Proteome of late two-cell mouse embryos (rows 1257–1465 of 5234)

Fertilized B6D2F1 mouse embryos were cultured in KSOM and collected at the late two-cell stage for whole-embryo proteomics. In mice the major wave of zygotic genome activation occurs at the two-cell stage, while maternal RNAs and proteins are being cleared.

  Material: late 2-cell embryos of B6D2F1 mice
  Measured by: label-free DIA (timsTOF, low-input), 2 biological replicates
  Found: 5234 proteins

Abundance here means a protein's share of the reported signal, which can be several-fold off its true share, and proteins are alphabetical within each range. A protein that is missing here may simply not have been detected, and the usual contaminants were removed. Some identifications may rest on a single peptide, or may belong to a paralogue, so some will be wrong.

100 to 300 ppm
Symbol,Name
Aspm,Abnormal spindle-like microcephaly-associated protein homolog
Atxn2l,Ataxin-2-like protein
Blvra,Biliverdin reductase A
Calm1/Calm2/Calm3,Calmodulin-1
Cd9,CD9 antigen
Cnot2,CCR4-NOT transcription complex subunit 2
Ctnna1,Catenin alpha-1
Ctnnb1,Catenin beta-1
Cyfip1,Cytoplasmic FMR1-interacting protein 1
Ddx5,Probable ATP-dependent RNA helicase DDX5
Eps8,Epidermal growth factor receptor kinase substrate 8
Hdlbp,Vigilin
Lamtor2,Ragulator complex protein LAMTOR2
Ndufa10,"NADH dehydrogenase [ubiquinone] 1 alpha subcomplex subunit 10, mitochondrial"
Pdxp,Chronophin
Poc1a,POC1 centriolar protein homolog A
Prodh,"Proline dehydrogenase 1, mitochondrial"
Psmc4,26S proteasome regulatory subunit 6B
Retreg2,Reticulophagy regulator 2
Smc1a,Structural maintenance of chromosomes protein 1A
Srpk1,SRSF protein kinase 1
Sub1,Activated RNA polymerase II transcriptional coactivator p15
Tsn,Translin

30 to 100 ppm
Gene,Protein
Aars2,"Alanine--tRNA ligase, mitochondrial"
Abhd10,"Palmitoyl-protein thioesterase ABHD10, mitochondrial"
Agpat2,1-acyl-sn-glycerol-3-phosphate acyltransferase beta
Agps,"Alkyldihydroxyacetonephosphate synthase, peroxisomal"
Aimp1,Aminoacyl tRNA synthase complex-interacting multifunctional protein 1
Akr1b8,Aldose reductase-related protein 2
Akt3,RAC-gamma serine/threonine-protein kinase
Aldh16a1,Aldehyde dehydrogenase family 16 member A1
Aldh5a1,"Succinate-semialdehyde dehydrogenase, mitochondrial"
Ankfy1,Rabankyrin-5
Anxa11,Annexin A11
Ap2a1,AP-2 complex subunit alpha-1
Apmap,Adipocyte plasma membrane-associated protein
Armc1,Armadillo repeat-containing protein 1
Atl3,Atlastin-3
Atp6v0a1,V-type proton ATPase 116 kDa subunit a 1
Atp6v1c1,V-type proton ATPase subunit C 1
Atp6v1g1,V-type proton ATPase subunit G 1
C3,Complement C3
Camsap3,Calmodulin-regulated spectrin-associated protein 3
Capza2,F-actin-capping protein subunit alpha-2
Cars2,"Probable cysteine--tRNA ligase, mitochondrial"
Cast,Calpastatin
Ccnb1,G2/mitotic-specific cyclin-B1
Cdc34,Ubiquitin-conjugating enzyme E2 R1
Cdc42bpb,Serine/threonine-protein kinase MRCK beta
Cdo1,Cysteine dioxygenase type 1
Cep76,Centrosomal protein of 76 kDa
Chka,Choline kinase alpha
Chmp1b1,Charged multivesicular body protein 1B1
Clptm1,Putative lipid scramblase CLPTM1
Cnot3,CCR4-NOT transcription complex subunit 3
Cobll1,Cordon-bleu protein-like 1
Cog5,Conserved oligomeric Golgi complex subunit 5
Coro1b,Coronin-1B
Cox7a2l,"Cytochrome c oxidase subunit 7A2-like, mitochondrial"
Crip2,Cysteine-rich protein 2
Csnk1a1,Casein kinase I isoform alpha
Ctnnd1,Catenin delta-1
Ctsd,Cathepsin D
Cul3,Cullin-3
Ddi2,Protein DDI1 homolog 2
Decr1,"2,4-dienoyl-CoA reductase [(3E)-enoyl-CoA-producing], mitochondrial"
Dera,Deoxyribose-phosphate aldolase
Dhx9,ATP-dependent RNA helicase A
Dip2b,Disco-interacting protein 2 homolog B
Dpm1,Dolichol-phosphate mannosyltransferase subunit 1
Drg1,Developmentally-regulated GTP-binding protein 1
Drg2,Developmentally-regulated GTP-binding protein 2
Dync1i2,Cytoplasmic dynein 1 intermediate chain 2
Dynll1,"Dynein light chain 1, cytoplasmic"
Eed,Polycomb protein EED
Eftud2,116 kDa U5 small nuclear ribonucleoprotein component
Eif2ak4,eIF-2-alpha kinase GCN2
Eif3f,Eukaryotic translation initiation factor 3 subunit F
Eif3g,Eukaryotic translation initiation factor 3 subunit G
Eif4e,Eukaryotic translation initiation factor 4E
Eif5b,Eukaryotic translation initiation factor 5B
Elac2,Zinc phosphodiesterase ELAC protein 2
Entpd1,Ectonucleoside triphosphate diphosphohydrolase 1
Epg5,Ectopic P granules protein 5 homolog
Eps15l1,Epidermal growth factor receptor substrate 15-like 1
Fam107b,Protein FAM107B
Fntb,Protein farnesyltransferase subunit beta
Fut11,GDP-fucose protein O-fucosyltransferase 4
Gale,UDP-glucose 4-epimerase
Gcn1,Stalled ribosome sensor GCN1
Gnai1,Guanine nucleotide-binding protein G(i) subunit alpha-1
Gosr2,Golgi SNAP receptor complex member 2
Gpd1l,Glycerol-3-phosphate dehydrogenase 1-like protein
Gpx4,Phospholipid hydroperoxide glutathione peroxidase GPX4
Gsta2,Glutathione S-transferase A2
Hadh,"Hydroxyacyl-coenzyme A dehydrogenase, mitochondrial"
Hibadh,"3-hydroxyisobutyrate dehydrogenase, mitochondrial"
Hikeshi,Protein Hikeshi
Hint1,Adenosine 5'-monophosphoramidase HINT1
Hnrnpa3,Heterogeneous nuclear ribonucleoprotein A3
Hsdl1,Inactive hydroxysteroid dehydrogenase-like protein 1
Kif11,Kinesin-like protein KIF11
Kpna1,Importin subunit alpha-5
Lamtor1,Ragulator complex protein LAMTOR1
Lancl2,LanC-like protein 2
Lhpp,Phospholysine phosphohistidine inorganic pyrophosphate phosphatase
Lman1,Protein ERGIC-53
Lrpprc,"Leucine-rich PPR motif-containing protein, mitochondrial"
Lrrfip2,Leucine-rich repeat flightless-interacting protein 2
Lsm7,U6 snRNA-associated Sm-like protein LSm7
Lypla2,Acyl-protein thioesterase 2
Mapk9,Mitogen-activated protein kinase 9
Mastl,Serine/threonine-protein kinase greatwall
Mat1a,S-adenosylmethionine synthase isoform type-1
Mcm7,DNA replication licensing factor MCM7
Me1,NADP-dependent malic enzyme
Micu2,"Calcium uptake protein 2, mitochondrial"
Mindy1,Ubiquitin carboxyl-terminal hydrolase MINDY-1
Msh2,DNA mismatch repair protein Msh2
Mtarc2,Mitochondrial amidoxime reducing component 2
Mtfr2,Mitochondrial fission regulator 2
Naa10,N-alpha-acetyltransferase 10
Naa15,"N-alpha-acetyltransferase 15, NatA auxiliary subunit"
Naa35,"N-alpha-acetyltransferase 35, NatC auxiliary subunit"
Nck1,SH2/SH3 adapter protein Nck1
Ndufa6,NADH dehydrogenase [ubiquinone] 1 alpha subcomplex subunit 6
Ndufa7,NADH dehydrogenase [ubiquinone] 1 alpha subcomplex subunit 7
Ndufc2,NADH dehydrogenase [ubiquinone] 1 subunit C2
Necap2,Adaptin ear-binding coat-associated protein 2
Nhlrc2,NHL repeat-containing protein 2
Nif3l1,NIF3-like protein 1
Nmral1,NmrA-like family domain-containing protein 1
Nopchap1,NOP protein chaperone 1
Nploc4,Nuclear protein localization protein 4 homolog
Npm1,Nucleophosmin
Nptn,Neuroplastin
Nudt9,"ADP-ribose pyrophosphatase, mitochondrial"
Nup107,Nuclear pore complex protein Nup107
Nup54,Nuclear pore complex protein Nup54
Nup98,Nuclear pore complex protein Nup98-Nup96
Oosp3,Oocyte-secreted protein 3
Orc5,Origin recognition complex subunit 5
Os9,Protein OS-9
Osbp,Oxysterol-binding protein 1
Ostf1,Osteoclast-stimulating factor 1
Pa2g4,Proliferation-associated protein 2G4
Pafah1b2,Platelet-activating factor acetylhydrolase IB subunit alpha2
Paip1,Polyadenylate-binding protein-interacting protein 1
Pak1,Serine/threonine-protein kinase PAK 1
Pdcd10,Programmed cell death protein 10
Pdpr,"Pyruvate dehydrogenase phosphatase regulatory subunit, mitochondrial"
Pex11b,Peroxisomal membrane protein 11B
Pgm2,Phosphopentomutase
Pigt,GPI-anchor transamidase component PIGT
Pitpna,Phosphatidylinositol transfer protein alpha isoform
Plk1,Serine/threonine-protein kinase PLK1
Pnkd,Probable thioesterase PNKD
Pnpo,Pyridoxine-5'-phosphate oxidase
Ppp1r12a,Protein phosphatase 1 regulatory subunit 12A
Prpf19,Pre-mRNA-processing factor 19
Psmb8,Proteasome subunit beta type-8
Q91V76,Ester hydrolase C11orf54 homolog
Rad23b,UV excision repair protein RAD23 homolog B
Rap1b,Ras-related protein Rap-1b
Rest,RE1-silencing transcription factor
Rfc4,Replication factor C subunit 4
Rida,2-iminobutanoate/2-iminopropanoate deaminase
Rpa2,Replication protein A 32 kDa subunit
Rpa3,Replication protein A 14 kDa subunit
Rpl14,Large ribosomal subunit protein eL14
Rpl29,Large ribosomal subunit protein eL29
Rpl38,Large ribosomal subunit protein eL38
Rps27a,Ubiquitin-ribosomal protein eS31 fusion protein
Rps28,Small ribosomal subunit protein eS28
Rps5,Small ribosomal subunit protein uS7
Rtn3,Reticulon-3
Scfd2,Sec1 family domain-containing protein 2
Sec16a,Protein transport protein Sec16A
Sec61g,Protein transport protein Sec61 subunit gamma
Septin2,Septin-2
Shcbp1,SHC SH2 domain-binding protein 1
Smc4,Structural maintenance of chromosomes protein 4
Snrpd2,Small nuclear ribonucleoprotein Sm D2
Snrpe,Small nuclear ribonucleoprotein E
Snx18,Sorting nexin-18
Ssb,Lupus La protein homolog
Stard13,StAR-related lipid transfer protein 13
Stt3a,Dolichyl-diphosphooligosaccharide--protein glycosyltransferase subunit STT3A
Supv3l1,"ATP-dependent RNA helicase SUPV3L1, mitochondrial"
Syncrip,Heterogeneous nuclear ribonucleoprotein Q
Syvn1,E3 ubiquitin-protein ligase synoviolin
Tbcb,Tubulin-folding cofactor B
Tcl1b5,Protein TCL1B5
Tecr,Very-long-chain enoyl-CoA reductase
Tfe3,Transcription factor E3
Timm50,Mitochondrial import inner membrane translocase subunit TIM50
Trappc1,Trafficking protein particle complex subunit 1
Tspan3,Tetraspanin-3
Ttc5,Tetratricopeptide repeat protein 5
Ube2t,Ubiquitin-conjugating enzyme E2 T
Ufsp2,Ufm1-specific protease 2
Vamp8,Vesicle-associated membrane protein 8
Vars1,Valine--tRNA ligase
Vdac1,Non-selective voltage-gated ion channel VDAC1
Vipas39,Spermatogenesis-defective protein 39 homolog
Vps45,Vacuolar protein sorting-associated protein 45
Wbp2,WW domain-binding protein 2
Xrcc5,X-ray repair cross-complementing protein 5
Ykt6,Synaptobrevin homolog YKT6